## PAFAH1B2, Platelet-activating factor acetylhydrolase IB subunit alpha2, Homo sapiens (entries 1 to 252 of 1011)

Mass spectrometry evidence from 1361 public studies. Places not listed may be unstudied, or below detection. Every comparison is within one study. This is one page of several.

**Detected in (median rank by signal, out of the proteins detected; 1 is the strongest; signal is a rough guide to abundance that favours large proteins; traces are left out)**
EGI-1 cells: rank 68 of 5800 (1 study)
medulloblastoma tumor: rank 130 of 8300 (1 study)
inner foreskin: rank 42 of 580 (1 study)
HMy2.C1R cells: rank 160 of 7700 (1 study)
cardiac endothelial cells: rank 180 of 8400 (1 study)
stem cell-derived islets: rank 140 of 4700 (1 study)
cultured adipocytes: rank 180 of 6000 (1 study)
IMR-90 cells: rank 200 of 7500 (1 study)
MEG-01 cells: rank 200 of 7300 (2 studies, 160 to 240)
kidney endothelial cells: rank 220 of 8500 (1 study)
liver endothelial cells: rank 220 of 8400 (1 study)
lung endothelial cells: rank 220 of 8500 (1 study)
outer foreskin: rank 61 of 600 (1 study)
adrenal gland: rank 200 of 6300 (3 studies, 170 to 790)
brain endothelial cells: rank 250 of 8500 (1 study)
blood outgrowth endothelial cells: rank 260 of 8300 (1 study)
HCC1937 cells: rank 180 of 4100 (1 study)
articular chondrocytes: rank 260 of 7200 (1 study)
MDA-MB-415 cells: rank 210 of 4000 (1 study)
SK-N-BE(2)-C cells: rank 220 of 4700 (1 study)
Ishikawa cells: rank 210 of 3900 (1 study)
OV81.2 cells: rank 290 of 7200 (1 study)
pluripotent stem cell-derived neurons: rank 220 of 4100 (1 study)
skin organoid epidermis: rank 290 of 7100 (1 study)
medulloblastoma: rank 310 of 7700 (2 studies, 130 to 490)
H441 cells: rank 320 of 7700 (2 studies, 250 to 380)
endothelial colony forming cells: rank 330 of 8300 (1 study)
induced neurons: rank 290 of 6100 (5 studies, 190 to 2000)
organotypic epidermis: rank 300 of 6700 (1 study)
iPSC-derived dopaminergic neurons: rank 360 of 8800 (1 study)
A375R cells: rank 300 of 5600 (1 study)
hESC-derived organoids: rank 340 of 7200 (1 study)
colon cancer cells: rank 330 of 6100 (1 study)
choroid plexus organoids: rank 340 of 6300 (1 study)
teratoma: rank 250 of 3400 (1 study)
patient-derived tumoroids: rank 360 of 6600 (1 study)
decidua: rank 190 of 1900 (1 study)
cardiac microtissue: rank 260 of 3300 (1 study)
skull bone marrow: rank 300 of 4300 (1 study)
dentate gyrus: rank 320 of 4900 (1 study)
pelvis bone marrow: rank 340 of 5500 (1 study)
skin tumor: rank 280 of 3500 (2 studies, 240 to 310)
intestinal epithelial cell monolayers: rank 360 of 5500 (1 study)
Flp-In 293 cells: rank 420 of 7700 (1 study)
cortical plate: rank 250 of 2600 (1 study)
intestinal organoid monolayers (Homo sapiens with microbial community): rank 400 of 6300 (1 study)
DAOY cells: rank 400 of 5900 (2 studies, 350 to 440)
HCT-15 cells: rank 400 of 5900 (2 studies, 22 to 780)
coronary artery endothelial cells: rank 330 of 3900 (4 studies, 290 to 770)
medulla oblongata: rank 290 of 2900 (1 study)
mature monocyte-derived dendritic cells (Homo sapiens with human herpesvirus 2): rank 330 of 3800 (1 study)
limbal epithelial stem cells: rank 350 of 4100 (1 study)
pluripotent stem cells: rank 420 of 5600 (1 study)
HEK293 Flp-In cells: rank 510 of 8400 (1 study)
A2780 cells: rank 440 of 6100 (4 studies, 230 to 1200)
lung microvascular endothelial cells: rank 380 of 4600 (1 study)
KURAMOCHI cells: rank 400 of 5100 (1 study)
paraganglioma: rank 340 of 3500 (1 study)
pheochromocytoma cells: rank 360 of 3600 (1 study)
brain organoids (Homo sapiens with Oropouche virus): rank 440 of 5200 (1 study)
lymphoma cell lines: rank 580 of 9100 (1 study)
DU145 cells: rank 490 of 6200 (2 studies, 360 to 620)
vertebra bone marrow: rank 470 of 5400 (1 study)
adrenal medulla: rank 320 of 2400 (1 study)
striatum: rank 190 of 840 (1 study)
amygdala: rank 270 of 1700 (1 study)
epidermis of skin equivalent: rank 400 of 3700 (1 study)
BT-474 cells: rank 530 of 6100 (3 studies, 430 to 2700)
hippocampal graft (Homo sapiens with Mus musculus): rank 590 of 7600 (1 study)
2-cell embryo: rank 530 of 6100 (1 study)
peripheral blood mononuclear cells: rank 530 of 5900 (3 studies, 320 to 3900)
ReN-derived astrocytes: rank 330 of 2300 (1 study)
high-grade glioma: rank 410 of 3500 (2 studies, 340 to 480)
entorhinal cortex: rank 480 of 4800 (1 study)
SK-N-BE(2) cells: rank 560 of 6600 (2 studies, 270 to 850)
temporal cortex: rank 480 of 4800 (2 studies, 350 to 620)
SH-SY5Y cells: rank 590 of 7100 (14 studies, middle half 380 to 880)
double-positive cells: rank 530 of 5800 (1 study)
cortical neurons: rank 330 of 2200 (1 study)
BEAS-2B cells: rank 500 of 5100 (2 studies, 170 to 840)
premotor cortex: rank 440 of 3700 (1 study)
tear fluid: rank 390 of 3000 (5 studies, 270 to 1300)
ventricular zone: rank 370 of 2600 (1 study)
LGG275 astrocytoma cells: rank 530 of 5300 (1 study)
LUHMES cells: rank 500 of 4700 (2 studies, 410 to 590)
OVSAHO cells: rank 520 of 5000 (1 study)
iPSC-derived endothelial cells: rank 600 of 6700 (1 study)
BE(2)-C cells: rank 540 of 5400 (2 studies, 390 to 690)
occipital cortex: rank 460 of 3800 (1 study)
PEO1 cells: rank 600 of 6300 (1 study)
cerebellar white matter: rank 220 of 890 (1 study)
CA1 region of hippocampus: rank 550 of 5300 (1 study)
lateral ganglionic eminence: rank 210 of 770 (1 study)
microglia: rank 650 of 7200 (1 study)
cerebral cortex: rank 520 of 4600 (6 studies, 210 to 2300)
H1299 cells: rank 660 of 7300 (3 studies, 640 to 1500)
BeWo b30 cells: rank 490 of 4000 (1 study)
germinal vesicle oocytes: rank 600 of 6000 (1 study)
vertebra: rank 580 of 5700 (1 study)
KGN cells: rank 500 of 4100 (3 studies, 480 to 910)
parietal cortex: rank 470 of 3700 (1 study)
HAP1 cells: rank 650 of 7000 (11 studies, middle half 470 to 1100)
N/TERT keratinocytes: rank 530 of 4700 (1 study)
A549-ACE2 cells (Homo sapiens with Severe acute respiratory syndrome-related coronavirus): rank 590 of 5700 (1 study)
HT-29 cells: rank 660 of 7100 (6 studies, 250 to 2600)
hTERT RPE-1 cells: rank 660 of 7100 (3 studies, 380 to 1100)
ChiPS4 cells: rank 480 of 3900 (1 study)
OVCAR-3 cells: rank 730 of 8700 (2 studies, 380 to 1100)
medial ganglionic eminence: rank 220 of 760 (1 study)
neurons: rank 600 of 5800 (1 study)
white blood cells: rank 360 of 2100 (2 studies, 320 to 410)
LP-1 cells: rank 720 of 8100 (1 study)
Ewing sarcoma cells: rank 680 of 7300 (1 study)
MOLM-13 cells: rank 610 of 5800 (3 studies, 210 to 1500)
neural progenitor cells: rank 610 of 5700 (5 studies, 270 to 1500)
A375 cells: rank 600 of 5500 (15 studies, middle half 440 to 770)
SK-BR-3 cells: rank 600 of 5600 (3 studies, 460 to 2600)
monocyte-derived mature dendritic cells (Homo sapiens with Human alphaherpesvirus 2): rank 500 of 3900 (1 study)
bronchial epithelial cells (Homo sapiens with Severe acute respiratory syndrome coronavirus 2): rank 590 of 5400 (1 study)
Huh7 xenograft tumor (Homo sapiens with Mus musculus): rank 540 of 4400 (1 study)
diffuse intrinsic pontine glioma cells: rank 420 of 2600 (1 study)
bronchial epithelial cells (Homo sapiens with Severe acute respiratory syndrome-related coronavirus): rank 600 of 5400 (1 study)
subplate: rank 240 of 830 (1 study)
HMEC-1 cells: rank 470 of 3300 (1 study)
A549-ACE2 cells (Homo sapiens with Severe acute respiratory syndrome coronavirus 2): rank 620 of 5700 (3 studies, 560 to 3700)
epidermis: rank 390 of 2300 (3 studies, 320 to 1300)
myoblasts (Homo sapiens with Zika virus): rank 470 of 3300 (1 study)
143B cells: rank 560 of 4500 (1 study)
cholangiocytes: rank 720 of 7500 (1 study)
VL-17A cells: rank 660 of 6100 (1 study)
dorsal subventricular zone: rank 240 of 770 (1 study)
aortic endothelial cells: rank 660 of 6100 (2 studies, 240 to 1100)
H4 cells: rank 610 of 5100 (1 study)
A549-ACE2 cells: rank 640 of 5700 (3 studies, 610 to 3900)
substantia nigra: rank 590 of 4800 (3 studies, 74 to 870)
HEK293T cells (Homo sapiens with Severe acute respiratory syndrome coronavirus 2): rank 620 of 5200 (1 study)
thyroid gland: rank 550 of 4100 (2 studies, 390 to 700)
IGROV1 cells: rank 610 of 5200 (1 study)
HT-1080 cells: rank 600 of 5000 (5 studies, 490 to 4400)
mature monocyte-derived dendritic cells: rank 530 of 3800 (1 study)
tumor interstitial fluid: rank 410 of 2200 (1 study)
colorectal cancer organoids: rank 580 of 4600 (4 studies, 260 to 3100)
blastocyst: rank 660 of 5800 (1 study)
HFF-1 cells: rank 600 of 4700 (4 studies, 380 to 1300)
VCaP cells: rank 690 of 6300 (2 studies, 580 to 810)
SW1463 cells: rank 810 of 8600 (1 study)
HGEK-16 gingival keratinocytes: rank 490 of 3100 (1 study)
EBC-1 cells: rank 620 of 5000 (2 studies, 420 to 830)
HUVEC-CS cells: rank 680 of 5900 (1 study)
monocyte-derived mature dendritic cells: rank 550 of 3900 (1 study)
pelvis: rank 660 of 5400 (1 study)
ovary: rank 540 of 3600 (2 studies, 360 to 720)
Panc-1 cells: rank 680 of 5600 (8 studies, middle half 340 to 1000)
dental pulp stem cells: rank 600 of 4400 (1 study)
naive T cells: rank 670 of 5400 (1 study)
U-87 MG cells: rank 790 of 7400 (3 studies, 660 to 3100)
UM-UC-3 cells: rank 590 of 4100 (2 studies, 390 to 800)
iPSC-derived myoblasts: rank 700 of 5700 (1 study)
iPSC-derived cardiomyocytes: rank 710 of 6000 (7 studies, 230 to 1500)
HFF-1 cells (Homo sapiens with Monkeypox virus): rank 510 of 3000 (1 study)
HEK293T cells: rank 680 of 5300 (43 studies, middle half 500 to 1500)
MelJuSo cells: rank 660 of 5000 (2 studies, 380 to 940)
H1975 cells: rank 520 of 3000 (1 study)
H9 embryonic stem cells: rank 640 of 4600 (1 study)
induced pluripotent stem cells: rank 800 of 7200 (19 studies, middle half 590 to 1300)
bone marrow mesenchymal progenitor cells: rank 560 of 3500 (1 study)
HGEK-16 gingival keratinocytes (Homo sapiens with Aggregatibacter aphrophilus): rank 540 of 3300 (1 study)
umbilical vein endothelial cells: rank 690 of 5400 (5 studies, 190 to 1900)
gastric tumor tissue immune cells: rank 380 of 1600 (1 study)
ME-1 cells: rank 720 of 5800 (1 study)
dermis: rank 480 of 2500 (2 studies, 210 to 740)
OV231 cells: rank 810 of 7200 (1 study)
AC16 cells: rank 770 of 6500 (2 studies, 500 to 1000)
colorectal tumor: rank 610 of 4000 (5 studies, 170 to 1500)
epidermal keratinocytes: rank 480 of 2600 (2 studies, 240 to 730)
pancreatic cancer cells: rank 800 of 7000 (2 studies, 550 to 1100)
dorsolateral prefrontal cortex: rank 510 of 2800 (1 study)
anterior lens capsule: rank 710 of 5500 (1 study)
Merkel cell carcinoma xenograft tumor (Homo sapiens with Mus musculus): rank 1000 of 11000 (1 study)
oral squamous cell carcinoma: rank 660 of 4600 (1 study)
red blood cells: rank 270 of 760 (5 studies, 61 to 410)
epithelial cells: rank 520 of 2900 (1 study)
perirhinal cortex: rank 690 of 4900 (1 study)
patient-derived glioblastoma cells: rank 630 of 4100 (1 study)
pericytes (Homo sapiens with Human immunodeficiency virus 1 with Severe acute respiratory syndrome coronavirus 2): rank 800 of 6500 (1 study)
PeTa cells: rank 600 of 3700 (1 study)
gastric tumor stroma: rank 390 of 1500 (1 study)
carotid artery: rank 460 of 2200 (1 study)
circulating osteoprogenitor cells: rank 530 of 2900 (1 study)
myotubes: rank 590 of 3500 (2 studies, 520 to 650)
SK-MEL-239 cells: rank 680 of 4700 (1 study)
tonsil: rank 600 of 3600 (2 studies, 520 to 680)
QBI-293 cells: rank 840 of 7000 (1 study)
brain: rank 670 of 4500 (4 studies, 73 to 1500)
H460 cells: rank 700 of 4800 (2 studies, 480 to 910)
SCaBER cells: rank 740 of 5400 (1 study)
subcutaneous adipose tissue: rank 560 of 3100 (4 studies, 140 to 1000)
memory T cells: rank 750 of 5500 (1 study)
neural retina: rank 290 of 810 (1 study)
lentoid bodies: rank 950 of 8700 (1 study)
iPSC-derived cardiomyocyte differentiation culture: rank 680 of 4400 (1 study)
pericytes (Homo sapiens with Severe acute respiratory syndrome coronavirus 2): rank 830 of 6500 (1 study)
ACH-3P cells: rank 520 of 2600 (1 study)
iPSC-derived neurons: rank 840 of 6800 (6 studies, 230 to 4700)
OPM-2 cells: rank 930 of 8100 (1 study)
NT2-D1 cells: rank 720 of 4800 (1 study)
OVCAR-8 cells: rank 810 of 6000 (3 studies, 550 to 2600)
menstrual blood-derived mesenchymal stem cells: rank 370 of 1300 (1 study)
pancreatic islets: rank 720 of 4700 (3 studies, 620 to 2500)
olfactory bulb: rank 580 of 3000 (2 studies, 440 to 730)
glioblastoma cells: rank 640 of 3600 (7 studies, 67 to 2500)
right ventricle myocardium: rank 540 of 2600 (1 study)
astrocytes (Homo sapiens with Severe acute respiratory syndrome coronavirus 2): rank 790 of 5600 (1 study)
BJ-5ta cells: rank 860 of 6400 (1 study)
brainstem organoids: rank 580 of 3000 (1 study)
brown adipocytes: rank 590 of 3100 (1 study)
hepatic progenitor cells: rank 620 of 3400 (1 study)
stem cell-derived cardiomyocyte aggregates: rank 680 of 4000 (1 study)
NCI-H23 cells: rank 790 of 5400 (2 studies, 220 to 1400)
IMR-32 cells: rank 610 of 3200 (1 study)
HGEK-16 gingival keratinocytes (Homo sapiens with Aggregatibacter aphrophilus with Aggregatibacter actinomycetemcomitans): rank 620 of 3300 (1 study)
WaGa cells (Homo sapiens with Merkel cell polyomavirus): rank 700 of 4200 (1 study)
H226 cells: rank 610 of 3100 (1 study)
T24 cells: rank 590 of 3000 (3 studies, 160 to 730)
alveolar type 2 epithelial cells: rank 550 of 2600 (1 study)
QH cells: rank 650 of 3500 (1 study)
triple-negative breast cancer cells: rank 520 of 2300 (1 study)
ocular surface: rank 440 of 1600 (1 study)
PNT1A cells: rank 800 of 5300 (1 study)
blood: rank 510 of 2200 (2 studies, 490 to 540)
head and neck squamous cell carcinoma tumor: rank 1100 of 9200 (1 study)
HUVEC: rank 860 of 6000 (7 studies, 230 to 1900)
myoblasts: rank 570 of 2700 (2 studies, 450 to 700)
lung adenocarcinoma cells: rank 840 of 5600 (3 studies, 470 to 1400)
CD8+ T cells: rank 580 of 2800 (2 studies, 320 to 850)
temporal artery: rank 720 of 4200 (1 study)
gingival crevicular fluid (Homo sapiens with microbial community): rank 550 of 2500 (1 study)
reticulocytes: rank 380 of 1200 (1 study)
olfactory neuroepithelial cells: rank 610 of 2900 (1 study)
pancreatic stellate cells: rank 590 of 2800 (2 studies, 450 to 740)
glomeruli: rank 700 of 3800 (2 studies, 460 to 940)
dermal fibroblasts: rank 850 of 5700 (9 studies, middle half 460 to 2200)
monocyte-derived mature dendritic cells (Homo sapiens with Human alphaherpesvirus 1): rank 710 of 3900 (1 study)
A549 cells (Homo sapiens with Influenza B virus): rank 830 of 5300 (1 study)
SK-N-BE(2) cells (Homo sapiens with Human alphaherpesvirus 3): rank 860 of 5600 (1 study)
WM-266-4 cells: rank 570 of 2500 (1 study)
iPSC-derived podocytes: rank 670 of 3400 (1 study)
aortic valve: rank 710 of 3800 (1 study)
glioblastoma tumor: rank 650 of 3100 (1 study)
BJ fibroblasts: rank 580 of 2500 (1 study)
Hs68 cells: rank 390 of 1200 (1 study)
AML cells: rank 900 of 6000 (3 studies, 660 to 1200)